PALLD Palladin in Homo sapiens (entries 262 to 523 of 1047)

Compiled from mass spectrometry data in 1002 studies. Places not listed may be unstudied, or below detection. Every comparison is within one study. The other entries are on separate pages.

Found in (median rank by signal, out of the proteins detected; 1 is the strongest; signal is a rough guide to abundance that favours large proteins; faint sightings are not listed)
- mature scar: #650 of 1400 (1 study)
- medulloblastoma tumor: #1600 of 8300 (1 study)
- Caki-1 cells: #910 of 2800 (2 studies, 910 to 920)
- SW1990 cells: #1500 of 7000 (1 study)
- Ishikawa cells: #1300 of 5400 (2 studies, 780 to 1800)
- intrahepatic cholangiocarcinoma cell lines: #910 of 2700 (1 study)
- heart: #930 of 2800 (5 studies, 580 to 1300)
- fibroblasts (Homo sapiens with human cytomegalovirus): #1400 of 6600 (1 study)
- HGEK-16 gingival keratinocytes (Homo sapiens with Aggregatibacter actinomycetemcomitans): #1000 of 3300 (1 study)
- A549 cells (Homo sapiens with Influenza A virus): #1500 of 7100 (4 studies, 960 to 2500)
- choroid plexus organoids: #1400 of 6300 (1 study)
- HGEK-16 gingival keratinocytes (Homo sapiens with Aggregatibacter aphrophilus with Aggregatibacter actinomycetemcomitans): #1000 of 3300 (1 study)
- craniopharyngioma: #1100 of 3600 (1 study)
- MDA-MB-231 cells: #1200 of 4600 (36 studies, middle half 880 to 1500)
- 3D bone model: #1000 of 3300 (1 study)
- glioblastoma tumor: #1000 of 3100 (1 study)
- AGS cells: #1300 of 5300 (3 studies, 1100 to 1400)
- visceral adipose tissue: #890 of 2400 (2 studies, 320 to 1500)
- right ventricle myocardium: #940 of 2600 (1 study)
- bladder cancer cell lines: #1300 of 4900 (1 study)
- urothelial tumoroids: #1100 of 3800 (1 study)
- urothelial tumor cells: #1100 of 3700 (1 study)
- colorectal adenoma: #1300 of 5200 (2 studies, 1000 to 1700)
- HGEK-16 gingival keratinocytes (Homo sapiens with Aggregatibacter aphrophilus): #1100 of 3300 (1 study)
- A549 cells (Homo sapiens with Simian adenovirus Y25 with Severe acute respiratory syndrome coronavirus 2): #1500 of 6400 (1 study)
- lymph node: #840 of 2000 (1 study)
- HK-2 cells: #1300 of 4600 (2 studies, 830 to 1700)
- QBI-293 cells: #1600 of 7000 (1 study)
- fibroblasts (Homo sapiens with Human betaherpesvirus 5): #1600 of 6900 (1 study)
- HGEK-16 gingival keratinocytes: #1100 of 3100 (1 study)
- HSMM-C3 cells: #1300 of 4100 (1 study)
- HEK293A cells: #1300 of 4400 (1 study)
- neural stem cell spheroids: #1000 of 2600 (1 study)
- endothelial colony forming cells: #1800 of 8300 (1 study)
- HPAC cells: #1300 of 4300 (2 studies)
- ventricular zone: #1000 of 2600 (1 study)
- breast: #1000 of 2600 (5 studies, 550 to 1100)
- renal proximal tubular epithelial cells: #1700 of 7500 (1 study)
- ileum: #1200 of 3500 (1 study)
- dermal lymphatic endothelial cells: #1400 of 4600 (1 study)
- SGBS preadipocytes: #1000 of 2600 (1 study)
- CHME3 cells: #1200 of 3800 (1 study)
- white matter: #1200 of 3600 (3 studies, 720 to 4000)
- gastric tumor tissue immune cells: #820 of 1600 (1 study)
- pleura: #1500 of 5500 (1 study)
- endometrium: #1300 of 4000 (1 study)
- BT12 cells: #990 of 2400 (1 study)
- A549 cells (Homo sapiens with Severe acute respiratory syndrome coronavirus 2): #1300 of 4100 (4 studies, 960 to 1800)
- DLD-1 cells: #1900 of 8900 (3 studies, 1400 to 5100)
- H1975 cells: #1100 of 3000 (1 study)
- pancreas: #1600 of 6200 (3 studies, 1600 to 2400)
- breast lobules: #630 of 900 (1 study)
- BT-549 cells: #1800 of 7000 (3 studies, 1600 to 2900)
- Huh1 cells: #1600 of 5900 (2 studies, 1300 to 2000)
- MDA-MB-231-LM2 cells: #1600 of 5600 (1 study)
- HCCLM3 cells: #1600 of 5800 (1 study)
- hTERT-BJ-5ta fibroblasts: #1000 of 2300 (1 study)
- BJ fibroblasts: #1100 of 2500 (1 study)
- skin organoid epidermis: #1800 of 7100 (1 study)
- C-28/I2 cells: #1300 of 3800 (1 study)
- VL-17A cells: #1700 of 6100 (1 study)
- NCI-H292 cells: #1600 of 6000 (1 study)
- renal proximal tubular epithelial cells (Homo sapiens with BK polyomavirus): #1800 of 7500 (1 study)
- HLE-B3 cells: #1500 of 4600 (1 study)
- nasal epithelium ALI culture (Homo sapiens with Severe acute respiratory syndrome coronavirus 2): #1400 of 4300 (1 study)
- ascending colon: #1000 of 2300 (1 study)
- SK-MEL-28 cells: #2200 of 11000 (1 study)
- nasal epithelium ALI culture: #1400 of 4300 (1 study)
- H460 cells: #1200 of 3000 (1 study)
- medulloblastoma: #1900 of 7700 (2 studies, 1500 to 2300)
- SK-MEL-2 cells: #1800 of 6600 (1 study)
- 293T cells (Homo sapiens with Severe acute respiratory syndrome coronavirus 2): #1900 of 7600 (1 study)
- 293T cells: #1900 of 7600 (1 study)
- HFFF2 cells (Homo sapiens with Human betaherpesvirus 5): #1800 of 6800 (1 study)
- MFM223 and MDA-MB-231 cells: #1800 of 6900 (1 study)
- rectal cancer: #1400 of 4000 (1 study)
- mural thrombus: #930 of 1700 (1 study)
- iris: #1200 of 2800 (1 study)
- MCF7 and T47D cells: #2000 of 7400 (1 study)
- MKN45 cells: #1100 of 2400 (1 study)
- RD cells: #2000 of 7700 (2 studies, 1500 to 2500)
- A549-ACE2 cells: #1700 of 5700 (3 studies, 920 to 2200)
- Burkitt lymphoma tumor: #1600 of 4900 (1 study)
- RCC4 cells: #1800 of 6300 (1 study)
- gingival epithelial cells: #780 of 1100 (1 study)
- CaOV3 cells: #1600 of 5000 (1 study)
- skeletal muscle fibers: #1100 of 2300 (4 studies, 850 to 1500)
- A549-ACE2 cells (Homo sapiens with Severe acute respiratory syndrome coronavirus 2): #1700 of 5700 (3 studies, 720 to 2100)
- GSC456 glioblastoma stem cells: #1900 of 7000 (1 study)
- lymph node perfusate: #890 of 1500 (1 study)
- muscle-tendon tissue: #1300 of 3000 (1 study)
- granulosa cells: #1500 of 4000 (4 studies, 770 to 1800)
- NCI-H660 cells: #2300 of 9500 (1 study)
- KM12C cells: #1900 of 6800 (1 study)
- SH-SY5Y cells: #2000 of 7500 (12 studies, middle half 1900 to 2500)
- melanoma: #2000 of 7300 (3 studies, 1200 to 2100)
- distal colon: #940 of 1600 (1 study)
- blood outgrowth endothelial cells: #2200 of 8300 (1 study)
- DAOY cells: #1800 of 5900 (2 studies, 1700 to 2000)
- BT-474 cells: #1800 of 5800 (4 studies, 1200 to 2500)
- MCF10A cells: #1600 of 4500 (10 studies, middle half 1400 to 2100)
- subcutaneous adipose tissue: #1500 of 3900 (3 studies, 1100 to 1500)
- Caco-2 cells (Homo sapiens with Severe acute respiratory syndrome coronavirus 2): #1700 of 5100 (2 studies, 1400 to 2100)
- LX-2 cells: #2100 of 7300 (2 studies, 1700 to 2400)
- proximal colon: #950 of 1600 (1 study)
- HMC3 cells: #2200 of 8100 (2 studies, 2000 to 2300)
- H292 cells: #1000 of 1700 (1 study)
- alveoli: #910 of 1400 (1 study)
- embryonic stem cells: #2300 of 9000 (3 studies, 1300 to 2700)
- COR-L24 cells: #2300 of 8500 (1 study)
- adrenal medulla: #1200 of 2400 (1 study)
- LS180 cells: #2600 of 11000 (1 study)
- A549-ACE2 cells (Homo sapiens with Severe acute respiratory syndrome-related coronavirus): #1900 of 5700 (1 study)
- kidney organoids: #1500 of 3800 (2 studies, 1200 to 1900)
- IMR-90 cells: #2100 of 7500 (1 study)
- stem cell-derived cerebral organoids: #1900 of 5600 (1 study)
- cartilage chondrocytes: #1400 of 3100 (1 study)
- BLM cells: #2200 of 7700 (1 study)
- cerebral organoids: #2000 of 6500 (6 studies, 860 to 3700)
- OV81.2 cells: #2100 of 7200 (1 study)
- decidua: #1100 of 1900 (1 study)
- HAP1 cells: #2200 of 7100 (10 studies, middle half 1600 to 2900)
- WM-266-4 cells: #1300 of 2500 (1 study)
- liver endothelial cells: #2400 of 8400 (1 study)
- adipocytes: #1600 of 3700 (2 studies, 1000 to 2100)
- T47D cells: #1900 of 5600 (5 studies, 560 to 2300)
- terminal ileum: #1000 of 1500 (1 study)
- HPDE cells: #1300 of 2500 (1 study)
- OVCAR-3 cells: #2400 of 8700 (2 studies, 1300 to 3600)
- EBC-1 cells: #1900 of 5000 (2 studies, 1600 to 2100)
- intestine: #1300 of 2400 (2 studies, 1200 to 1400)
- MDA-MB-468 cells: #2000 of 5600 (5 studies, 1400 to 2500)
- thyroid: #1200 of 1900 (2 studies, 1000 to 1300)
- Flp-In T-REx 293 cells: #2400 of 8300 (1 study)
- KM12SM cells: #2200 of 6700 (1 study)
- brain organoids (Homo sapiens with Oropouche virus): #1900 of 5200 (1 study)
- temporal lobe: #1600 of 3800 (1 study)
- KM12L4a cells: #2000 of 5600 (1 study)
- exocrine pancreas: #2100 of 5800 (2 studies, 1600 to 2500)
- metastatic tumor: #1200 of 2100 (1 study)
- tonsil: #1900 of 5000 (1 study)
- N/TERT-1 keratinocytes: #2200 of 6900 (1 study)
- articular chondrocytes: #1700 of 4000 (2 studies, 300 to 3100)
- umbilical vein endothelial cells: #2000 of 5600 (4 studies, 1300 to 3200)
- induced neurons: #2200 of 6700 (4 studies, 1500 to 3800)
- Mast97 cells: #2600 of 8700 (1 study)
- lung endothelial cells: #2500 of 8500 (1 study)
- T24 cells: #2400 of 7700 (2 studies, 1400 to 3500)
- SW1710 cells: #1400 of 2500 (1 study)
- iPSC-derived neurons: #2500 of 8100 (3 studies, 2500 to 3600)
- type 2 skeletal muscle fibers: #1200 of 1900 (1 study)
- lung alveoli: #1200 of 1700 (1 study)
- PC-3 cells: #2300 of 6900 (7 studies, 1600 to 4600)
- breast cell lines: #1400 of 2300 (1 study)
- epithelial cells: #1500 of 2900 (1 study)
- Huh7 cells: #2500 of 7500 (8 studies, middle half 1600 to 2900)
- colon organoids: #2500 of 7500 (1 study)
- brain microvascular endothelial cells: #2000 of 4900 (5 studies, 1700 to 2100)
- HCC1937 cells: #1800 of 4100 (1 study)
- pancreatic islets: #2000 of 4700 (3 studies, 1400 to 2700)
- HepaRG cells: #1400 of 2200 (3 studies, 1300 to 1500)
- H441 cells: #2500 of 7700 (2 studies, 2300 to 2800)
- H1792 cells: #1600 of 2900 (1 study)
- iPSC-derived neural cells: #2700 of 8300 (1 study)
- DKFZ-BT40 cells: #2200 of 5600 (1 study)
- CuFi-5 cells: #1800 of 3700 (1 study)
- cancer cell lines: #2500 of 7300 (1 study)
- monocyte-derived macrophages: #2200 of 5700 (3 studies, 1700 to 2300)
- iPSC-derived cardioids: #2000 of 4600 (1 study)
- JHOC-5 cells: #2500 of 6900 (2 studies, 2400 to 2500)
- epidermal keratinocytes: #1500 of 2600 (2 studies, 750 to 2300)
- SU.86.86 cells: #2600 of 7900 (1 study)
- KM12 cells: #2200 of 5500 (2 studies, 1000 to 3400)
- Merkel cell carcinoma xenograft tumor (Homo sapiens with Mus musculus): #3100 of 11000 (1 study)
- SU-DIPGXIII cells: #1500 of 2600 (1 study)
- type 1 skeletal muscle fibers: #1300 of 1900 (1 study)
- brainstem organoids: #1600 of 3000 (1 study)
- SNU-C5 cells (Homo sapiens with Escherichia coli): #2900 of 9100 (1 study)
- melanoma tumor: #1600 of 2700 (1 study)
- skin-derived mast cells: #1900 of 4100 (1 study)
- iPSC-derived neuronal cells: #2700 of 7600 (1 study)
- Panc 10.05 cells: #2300 of 5500 (1 study)
- LM2 cells: #2600 of 7400 (1 study)
- SNU-C5 cells: #2700 of 8000 (1 study)
- HaCaT cells: #2900 of 9000 (2 studies)
- hippocampal graft (Homo sapiens with Mus musculus): #2700 of 7600 (1 study)
- Ewing sarcoma cells: #2700 of 7300 (1 study)
- internal thoracic artery endothelial cells: #1700 of 3000 (1 study)
- telencephalic organoids: #2400 of 5900 (1 study)
- DU145 cells: #2500 of 6200 (2 studies, 2400 to 2500)
- SeAx cells: #1800 of 3500 (1 study)
- ACH-3P cells: #1600 of 2600 (1 study)
- SiHa cells (Homo sapiens with Human papillomavirus type 16): #2000 of 3900 (1 study)
- HCT-15 cells: #2400 of 5900 (2 studies, 1500 to 3400)
- U-87 MG cells: #2700 of 7400 (3 studies, 1900 to 4000)
- SCC61 cells: #1800 of 3300 (1 study)
- Huh7 cells (Homo sapiens with Severe acute respiratory syndrome coronavirus 2): #2800 of 7600 (1 study)
- IGROV1 cells: #2300 of 5200 (1 study)
- A431 cells: #2800 of 8000 (2 studies, 2400 to 3300)
- retinal pigment epithelium: #2700 of 7100 (1 study)
- high-grade glioma: #1900 of 3500 (2 studies, 920 to 2800)
- iPSC-derived midbrain dopaminergic neurons: #2600 of 6800 (2 studies, 1500 to 3800)
- HEK293 cells: #2700 of 7100 (30 studies, middle half 2100 to 3200)
- T-ALL cells: #2800 of 7500 (1 study)
- NLF cells: #1900 of 3600 (1 study)
- iPSC-derived dopaminergic neurons: #3100 of 8800 (1 study)
- RKO cells: #2800 of 7000 (5 studies, 2300 to 3400)
- triple-negative breast cancer cells: #1600 of 2300 (1 study)
- MAST109 cells: #3100 of 8700 (1 study)
- EGI-1 cells: #2500 of 5800 (1 study)
- HT-1080 cells: #2400 of 5000 (5 studies, 1700 to 2400)
- hippocampus: #2200 of 4200 (3 studies, 2000 to 3600)
- Flp-In 293 cells: #3000 of 7700 (1 study)
- EA.hy926 cells: #3000 of 7900 (2 studies, 1900 to 4100)
- HEK293T cells: #2700 of 6400 (26 studies, middle half 2200 to 3300)
- sonicate fluid: #1800 of 2700 (1 study)
- olfactory bulb: #2000 of 3300 (1 study)
- 2102Ep cells: #1900 of 3200 (1 study)
- kidney endothelial cells: #3200 of 8500 (1 study)
- myospheres: #1700 of 2500 (1 study)
- HMEC-1 cells: #2000 of 3300 (1 study)
- SK-MEL-147 cells: #3100 of 8000 (1 study)
- stem cell-derived islets: #2400 of 4700 (1 study)
- brain endothelial cells: #3200 of 8500 (1 study)
- QH cells: #2100 of 3500 (1 study)
- OVCAR-8 cells: #2800 of 6300 (2 studies, 2600 to 2900)
- endothelial cells: #2300 of 4300 (1 study)
- Huh7 cells (Homo sapiens with MERS coronavirus): #2900 of 6900 (1 study)
- hepatic progenitor cells: #2000 of 3400 (1 study)
- brain: #2500 of 5100 (3 studies, 1500 to 3500)
- JSQ-3 cells: #2000 of 3300 (1 study)
- 92-1 cells: #1900 of 2900 (1 study)
- liver sinusoidal endothelial cells: #3000 of 6800 (1 study)
- THP-1 macrophages: #2600 of 5100 (2 studies, 1600 to 3600)
- HEK293 Flp-In cells: #3300 of 8400 (1 study)
- primary hepatocytes: #2700 of 5400 (2 studies, 2000 to 3300)
- NT2-D1 cells: #2600 of 5000 (1 study)
- MCF-7 cells: #3100 of 7300 (14 studies, middle half 2800 to 3700)
- SQ20B cells: #2100 of 3200 (1 study)
- hepatocyte-like cells: #2100 of 3300 (1 study)
- motor cortex: #2100 of 3000 (1 study)
- Calu-3 cells (Homo sapiens with Severe acute respiratory syndrome coronavirus 2): #3300 of 7500 (2 studies, 2500 to 4000)
- honeycomb cyst airway: #2300 of 3500 (1 study)
- LNCaP cells: #3100 of 6600 (3 studies, 2600 to 4400)
- teratoma: #2200 of 3400 (1 study)
- iPSC-derived macrophages: #3100 of 6400 (2 studies, 2400 to 3800)
- A431/CCKBR cells: #2300 of 3500 (1 study)
- SEM cells: #3500 of 8100 (1 study)
- KCNR cells: #3600 of 8700 (1 study)
- 22Rv1 cells: #3100 of 6200 (2 studies, 1400 to 4700)
- TT cells: #3500 of 8100 (1 study)
- pancreatic duct-like organoids: #2800 of 5200 (2 studies, 2600 to 3000)
- HUVEC-CS cells: #3000 of 5900 (1 study)
- T-REx-293 cells: #3300 of 7100 (2 studies, 3300 to 3400)
- NB4 cells: #2500 of 3800 (1 study)
- differentiated neural progenitor cells: #3100 of 5900 (1 study)
- D283 Med cells: #3900 of 9600 (1 study)
- pluripotent stem cell-derived neurons: #2600 of 4100 (1 study)
- Jurkat cells: #3500 of 7500 (7 studies, 2700 to 4800)
- cultured adipocytes: #3100 of 6000 (1 study)
- A375 cells: #3600 of 8000 (5 studies, 2800 to 4600)
- H1299 cells: #3100 of 5900 (2 studies, 2700 to 3500)